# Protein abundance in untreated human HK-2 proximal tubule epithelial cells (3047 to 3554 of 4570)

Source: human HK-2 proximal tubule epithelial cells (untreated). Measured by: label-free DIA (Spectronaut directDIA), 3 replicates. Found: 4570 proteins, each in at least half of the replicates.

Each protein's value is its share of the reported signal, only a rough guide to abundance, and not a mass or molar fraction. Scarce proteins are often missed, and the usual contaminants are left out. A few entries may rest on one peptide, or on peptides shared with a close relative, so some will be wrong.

3047. EMC1  35 ppm
3048. SELENBP1  35 ppm
3049. WDR33  35 ppm
3050. PHACTR1  35 ppm
3051. SH3PXD2B/SH3PXD2A  35 ppm
3052. PDCD11  35 ppm
3053. CPA4  35 ppm
3054. TMUB1  35 ppm
3055. GPATCH11  35 ppm
3056. MED8  35 ppm
3057. SLC4A1AP  35 ppm
3058. PLCG2  35 ppm
3059. ZYX  35 ppm
3060. KLK10  35 ppm
3061. PRCC  35 ppm
3062. MRPL14  35 ppm
3063. TRIAP1  35 ppm
3064. LBR  35 ppm
3065. FTSJ3  35 ppm
3066. NBN  35 ppm
3067. TMEM120A  35 ppm
3068. SPCS3  35 ppm
3069. KATNAL1  35 ppm
3070. NATD1  35 ppm
3071. COL4A5  35 ppm
3072. WDTC1  35 ppm
3073. MAPKAPK2  35 ppm
3074. BRD8  35 ppm
3075. MAP3K20  35 ppm
3076. RPF1  35 ppm
3077. XIAP  35 ppm
3078. SFSWAP  34 ppm
3079. RBBP5  34 ppm
3080. PCBP4  34 ppm
3081. ATF7  34 ppm
3082. UBR3  34 ppm
3083. C8orf82  34 ppm
3084. CWF19L1  34 ppm
3085. ARHGEF40  34 ppm
3086. DDX54  34 ppm
3087. FAM107B  34 ppm
3088. EXOC8  34 ppm
3089. BOD1L1  34 ppm
3090. ACADSB  34 ppm
3091. CISD2  34 ppm
3092. NFIC  34 ppm
3093. ECHDC3  34 ppm
3094. AKAP12  34 ppm
3095. GM2A  34 ppm
3096. GULP1  34 ppm
3097. WDR91  34 ppm
3098. KANK2  34 ppm
3099. ANP32A  34 ppm
3100. NT5C3B  34 ppm
3101. ABCC4  34 ppm
3102. BCAP31  34 ppm
3103. TARS2  34 ppm
3104. NUP160  34 ppm
3105. SAV1  34 ppm
3106. NCOA2  34 ppm
3107. MORC3  34 ppm
3108. SEC22A  34 ppm
3109. PRIM2  34 ppm
3110. GRWD1  34 ppm
3111. MCU  34 ppm
3112. CASC3  34 ppm, seen in 2 of 3
3113. TAF4  34 ppm
3114. STRIP1  34 ppm
3115. EXOC1  34 ppm
3116. LAMTOR3  34 ppm
3117. FNTA  34 ppm
3118. MRPL19  34 ppm
3119. PTPN14  34 ppm
3120. SEC16A  34 ppm
3121. UBE3C  34 ppm
3122. FTO  34 ppm
3123. TOP3B  34 ppm
3124. TRMT1  34 ppm
3125. RDH14  34 ppm
3126. WAPL  34 ppm
3127. ATP13A1  34 ppm
3128. PPIP5K1  33 ppm
3129. GFM2  33 ppm
3130. HPRT1  33 ppm
3131. RALA  33 ppm
3132. PLS1  33 ppm
3133. ALG5  33 ppm
3134. CRLF3  33 ppm
3135. DBR1  33 ppm
3136. PI4KA  33 ppm
3137. SH3BGRL  33 ppm
3138. PAN2  33 ppm
3139. CTDSP1  33 ppm
3140. XYLB  33 ppm
3141. SLAIN2  33 ppm
3142. GCLM  33 ppm
3143. ADA  33 ppm
3144. RAB31  33 ppm
3145. GATD3  33 ppm
3146. IFRD1  33 ppm
3147. MIA2  33 ppm
3148. CST4/CST1  33 ppm
3149. RSBN1L  33 ppm
3150. MINDY1  33 ppm
3151. NRDC  33 ppm
3152. NIBAN1  33 ppm
3153. TAF1  33 ppm
3154. XPO7  33 ppm
3155. LEMD3  33 ppm
3156. NAA40  33 ppm
3157. FARSA  33 ppm
3158. CALCOCO1  33 ppm
3159. DENND4C  33 ppm
3160. RAB8B  33 ppm
3161. KATNA1  33 ppm
3162. GCAT  33 ppm
3163. SP3  33 ppm
3164. APBB1  33 ppm
3165. RGPD1/RGPD2  33 ppm
3166. RBM47  33 ppm
3167. GFOD2  33 ppm
3168. TXNDC9  33 ppm
3169. INS-IGF2/INS  33 ppm
3170. GAR1  33 ppm
3171. EIF4E2  33 ppm
3172. BCL10  33 ppm
3173. KANK1  33 ppm
3174. REXO2  33 ppm
3175. LIMS1  33 ppm
3176. PNO1  33 ppm
3177. RFK  33 ppm, seen in 2 of 3
3178. IGF1R  33 ppm
3179. SP1  32 ppm
3180. FRA10AC1  32 ppm
3181. DCP1A  32 ppm
3182. TOP2B  32 ppm
3183. POGZ  32 ppm
3184. EPDR1  32 ppm
3185. ATP5PD  32 ppm
3186. EDC3  32 ppm
3187. MRPL9  32 ppm
3188. RAB22A  32 ppm
3189. OXR1  32 ppm
3190. PTK2  32 ppm
3191. P4HA2  32 ppm
3192. MPC2  32 ppm
3193. SORBS1  32 ppm
3194. ZBED6  32 ppm
3195. TCF19  32 ppm
3196. PDE6D  32 ppm
3197. MRPS16  32 ppm
3198. INTS9  32 ppm
3199. PKIG  32 ppm
3200. FKBP15  32 ppm
3201. COPS7B  32 ppm
3202. FAR1  32 ppm
3203. EGFR  32 ppm
3204. MAK16  32 ppm
3205. NAGPA  32 ppm
3206. DIP2A  32 ppm
3207. HSF1  32 ppm
3208. GRHPR  32 ppm
3209. DPM1  32 ppm
3210. PGM3  32 ppm
3211. GPSM2  32 ppm
3212. RCOR1  32 ppm
3213. WDR13  32 ppm
3214. ECPAS  32 ppm
3215. NEURL1  32 ppm, seen in 2 of 3
3216. PPM1J/PPM1H  32 ppm
3217. STK4  32 ppm
3218. USP24  32 ppm
3219. CNP  32 ppm
3220. EPN2  32 ppm
3221. RAB35  32 ppm
3222. ATG2A  32 ppm, seen in 2 of 3
3223. SDF2  32 ppm
3224. KIFC1  32 ppm
3225. PKP2  32 ppm
3226. CIRBP  32 ppm
3227. MED20  32 ppm
3228. SPIN1  32 ppm
3229. GRIPAP1  32 ppm
3230. NDUFAF7  32 ppm, seen in 2 of 3
3231. PI4KB  32 ppm
3232. ISCU  32 ppm
3233. GOLM2  32 ppm
3234. PKN2  32 ppm
3235. NEMF  32 ppm
3236. MED19  31 ppm
3237. SARAF  31 ppm
3238. SPG21  31 ppm
3239. RRM2  31 ppm
3240. RIOX1  31 ppm
3241. FCHO2  31 ppm
3242. PI4K2A  31 ppm
3243. M6PR  31 ppm
3244. SIRT6  31 ppm
3245. PPP2R5E  31 ppm
3246. TRAF2  31 ppm
3247. MRPL38  31 ppm
3248. FAM3A  31 ppm
3249. WDR74  31 ppm
3250. QRICH1  31 ppm
3251. SPECC1  31 ppm
3252. MRPL27  31 ppm
3253. ARHGAP35  31 ppm
3254. DENND2B  31 ppm
3255. IRF2BP1  31 ppm
3256. PRAMEF8/PRAMEF7  31 ppm, seen in 2 of 3
3257. DCAF1  31 ppm
3258. GEMIN5  31 ppm
3259. TADA2B  31 ppm, seen in 2 of 3
3260. MAX  31 ppm
3261. RWDD1  31 ppm
3262. PPP1R12C  31 ppm
3263. DOCK7  31 ppm
3264. PSME3IP1  31 ppm
3265. WDR48  31 ppm
3266. SMUG1  31 ppm
3267. KIF16B  31 ppm
3268. TMOD1  31 ppm, seen in 2 of 3
3269. L1CAM  31 ppm
3270. CCDC93  31 ppm
3271. ROCK2  31 ppm
3272. MMGT1  31 ppm
3273. MIEF1  31 ppm
3274. RPP25L  31 ppm
3275. PROK2  31 ppm
3276. CASP7  31 ppm
3277. BUD23  31 ppm
3278. HSPB8  31 ppm, seen in 2 of 3
3279. SSR3  31 ppm
3280. RBMS3  31 ppm
3281. PTAR1  31 ppm, seen in 2 of 3
3282. AP3D1  31 ppm
3283. XRN1  31 ppm
3284. NDUFA9  31 ppm
3285. LRRFIP1  31 ppm
3286. ZNF415  31 ppm
3287. CRYZL1  31 ppm
3288. MTFR1L  31 ppm
3289. DRAP1  31 ppm
3290. NFU1  31 ppm
3291. RCN2  31 ppm
3292. ATP6V1D  30 ppm
3293. JMJD6  30 ppm
3294. HSPB6  30 ppm
3295. SORD  30 ppm
3296. PEX14  30 ppm
3297. HLA-DQB1  30 ppm
3298. SELENOH  30 ppm
3299. RING1  30 ppm
3300. CKMT1A  30 ppm, seen in 2 of 3
3301. VKORC1L1  30 ppm
3302. KIFAP3  30 ppm
3303. TRMT61A  30 ppm
3304. MRTFA  30 ppm
3305. DERL1  30 ppm
3306. DNAAF5  30 ppm, seen in 2 of 3
3307. CPEB4  30 ppm
3308. SNX30  30 ppm
3309. AMBRA1  30 ppm
3310. RPTOR  30 ppm, seen in 2 of 3
3311. GALT  30 ppm
3312. RELCH  30 ppm
3313. UBA5  30 ppm
3314. MTA1  30 ppm
3315. SETD4  30 ppm
3316. MEX3C  30 ppm
3317. TMEM94  30 ppm
3318. PAM16  30 ppm
3319. FIG4  30 ppm
3320. SHOC2  30 ppm
3321. SORL1  30 ppm
3322. UCKL1  30 ppm
3323. NCOR2  30 ppm
3324. SLC12A7  30 ppm
3325. RPRD2  30 ppm
3326. FAM118B  30 ppm
3327. MCTS1  30 ppm
3328. PLCD3  30 ppm
3329. ATXN10  30 ppm
3330. MAT2B  30 ppm
3331. NDE1  30 ppm
3332. KIRREL1  29 ppm
3333. LAMB2  29 ppm
3334. GPAT4  29 ppm
3335. ELOA  29 ppm
3336. CDC23  29 ppm
3337. RAB12  29 ppm
3338. CTCF  29 ppm
3339. HS1BP3  29 ppm
3340. KIF21A  29 ppm
3341. HSPA13  29 ppm
3342. TTC1  29 ppm, seen in 2 of 3
3343. CTSV  29 ppm
3344. CBY1  29 ppm
3345. WASHC2A/WASHC2C  29 ppm
3346. IFIH1  29 ppm
3347. RTRAF  29 ppm
3348. AP1S1  29 ppm
3349. THOC5  29 ppm
3350. EXOSC8  29 ppm
3351. CROT  29 ppm
3352. IDI1  29 ppm
3353. ENPP4  29 ppm
3354. TBL1XR1  29 ppm
3355. BUD13  29 ppm
3356. CBR3  29 ppm
3357. PPIL3  29 ppm
3358. TEX10  29 ppm
3359. TSR1  29 ppm
3360. TRIP13  29 ppm
3361. PRKRA  29 ppm
3362. NHERF2  29 ppm
3363. SUOX  29 ppm
3364. RC3H1  29 ppm
3365. CERT1  29 ppm
3366. CCDC91  29 ppm
3367. ADARB1  29 ppm
3368. FNBP1L  29 ppm
3369. FAM89B  29 ppm
3370. DCAF5  29 ppm
3371. DIDO1  29 ppm
3372. SYNGR3  29 ppm
3373. RELB  29 ppm, seen in 2 of 3
3374. GCLC  29 ppm
3375. FAM83H  29 ppm
3376. PANK4  29 ppm
3377. GOLGA1  29 ppm
3378. PIP4K2B  29 ppm
3379. CTSG  28 ppm
3380. CAMSAP3  28 ppm
3381. WWTR1  28 ppm
3382. B3GLCT  28 ppm
3383. KIF15  28 ppm
3384. ERBB2  28 ppm
3385. CLP1  28 ppm
3386. SRBD1  28 ppm
3387. TANC1  28 ppm
3388. NCEH1  28 ppm
3389. SEC24D  28 ppm
3390. ZNF148  28 ppm
3391. CDK6  28 ppm
3392. HINT2  28 ppm
3393. MRPS18B  28 ppm
3394. ELP6  28 ppm
3395. NCOR1  28 ppm
3396. ZBTB21  28 ppm, seen in 2 of 3
3397. AAGAB  28 ppm, seen in 2 of 3
3398. GPSM1  28 ppm
3399. SDHD  28 ppm
3400. IRGQ  28 ppm
3401. LAMTOR5  28 ppm
3402. TBL2  28 ppm
3403. NFAT5  28 ppm
3404. WDR45  28 ppm
3405. PTRH1  28 ppm
3406. TRMT6  28 ppm
3407. PFDN4  28 ppm
3408. NOL6  28 ppm
3409. NIF3L1  28 ppm
3410. CCDC174  28 ppm
3411. KHDC4  28 ppm
3412. PAN3  28 ppm
3413. ZMPSTE24  28 ppm
3414. RTN4IP1  28 ppm
3415. METTL16  28 ppm
3416. DPH6  28 ppm
3417. CHORDC1  28 ppm
3418. SQSTM1  28 ppm
3419. JDP2  28 ppm, seen in 2 of 3
3420. MRPL3  28 ppm
3421. MAOB  28 ppm
3422. ZC2HC1A  28 ppm
3423. ARMC6  28 ppm
3424. BLOC1S1  28 ppm
3425. NUP133  28 ppm
3426. CAV1  28 ppm
3427. STX8  28 ppm
3428. UBE2O  28 ppm
3429. YTHDC1  28 ppm
3430. RNF115  28 ppm
3431. BAIAP2L1  28 ppm
3432. HEATR1  28 ppm
3433. MYO9B  28 ppm
3434. TMEM230  28 ppm, seen in 2 of 3
3435. TRIM32  27 ppm
3436. ZNF668  27 ppm
3437. SENP3  27 ppm
3438. CDC37L1  27 ppm
3439. TCF4  27 ppm
3440. PPCS  27 ppm
3441. KANSL2  27 ppm
3442. LIMD1  27 ppm
3443. CNNM2  27 ppm
3444. RRAS  27 ppm
3445. FOXP1  27 ppm
3446. HECTD3  27 ppm
3447. XRCC4  27 ppm
3448. COG6  27 ppm
3449. POLE2  27 ppm
3450. PRRC2B  27 ppm
3451. MAP4  27 ppm
3452. ISOC2  27 ppm
3453. BCKDK  27 ppm
3454. GOLIM4  27 ppm
3455. RTCA  27 ppm
3456. SURF6  27 ppm
3457. TMED4  27 ppm
3458. ACAT1  27 ppm
3459. EXOSC7  27 ppm
3460. TGS1  27 ppm
3461. SLX9  27 ppm
3462. TAOK2  27 ppm
3463. TARS3  27 ppm
3464. RBM15B  27 ppm
3465. ELL  27 ppm
3466. NSD3  27 ppm
3467. RBM19  27 ppm
3468. UNC45A  27 ppm
3469. VPS13A  27 ppm
3470. CWC25  27 ppm
3471. PSMG4  27 ppm
3472. WDR54  27 ppm
3473. TCF12  27 ppm
3474. TMEM30A  27 ppm
3475. BSDC1  27 ppm
3476. PLEKHA7  27 ppm
3477. C11orf98  27 ppm
3478. CUL2  27 ppm
3479. UBL5  27 ppm
3480. CLPTM1  27 ppm
3481. SGF29  27 ppm
3482. DNM1  27 ppm
3483. PIK3R1  27 ppm
3484. LMO7  27 ppm
3485. TOMM40  27 ppm, seen in 2 of 3
3486. MORC2  27 ppm
3487. SRCAP  27 ppm
3488. DVL2  27 ppm
3489. MAP2K7  27 ppm
3490. NUP37  27 ppm
3491. PPM1L  27 ppm, seen in 2 of 3
3492. TRIP4  27 ppm
3493. TAF10  27 ppm
3494. TRIOBP  27 ppm
3495. STAMBPL1  27 ppm
3496. HSPBP1  27 ppm
3497. LRCH3  27 ppm
3498. ARL1  27 ppm
3499. MED23  27 ppm
3500. CEP63  27 ppm
3501. USF1  27 ppm
3502. PPA2  27 ppm
3503. TUBGCP3  27 ppm
3504. MKLN1  27 ppm
3505. VPS11  27 ppm
3506. SMG8  27 ppm
3507. YBX3  27 ppm
3508. TTC33  27 ppm
3509. BLOC1S2  27 ppm
3510. BUB1B  26 ppm
3511. EML3  26 ppm
3512. KPNA1  26 ppm
3513. AIMP2  26 ppm
3514. PRIM1  26 ppm
3515. ERLEC1  26 ppm
3516. SAR1B  26 ppm
3517. FNBP4  26 ppm
3518. MRPL58  26 ppm
3519. DUS3L  26 ppm
3520. STXBP3  26 ppm
3521. BORCS5  26 ppm
3522. IPO11  26 ppm, seen in 2 of 3
3523. CAMKK2  26 ppm
3524. WDR81  26 ppm
3525. UQCC2  26 ppm
3526. INTS2  26 ppm
3527. WDR37  26 ppm
3528. LITAF  26 ppm
3529. SIRT1  26 ppm
3530. TCIRG1  26 ppm
3531. ARPC1A  26 ppm
3532. RMND5A  26 ppm
3533. SDR9C7  26 ppm
3534. DAB2  26 ppm
3535. RRP36  26 ppm
3536. TNNC2/CALM1/CALM2/…  26 ppm
3537. GMIP  26 ppm, seen in 2 of 3
3538. AMOTL2  26 ppm
3539. HMG20B  26 ppm
3540. CUTA  26 ppm
3541. SDAD1  26 ppm, seen in 2 of 3
3542. COG2  26 ppm
3543. EPB41  26 ppm
3544. POLB  26 ppm
3545. CHMP5  26 ppm
3546. ABHD14B  26 ppm
3547. GINS1  26 ppm
3548. SUDS3  26 ppm
3549. WDHD1  26 ppm
3550. NOTCH2  26 ppm
3551. OS9  26 ppm
3552. SYNGR1  26 ppm
3553. SEPSECS  26 ppm
3554. PPP6R3  26 ppm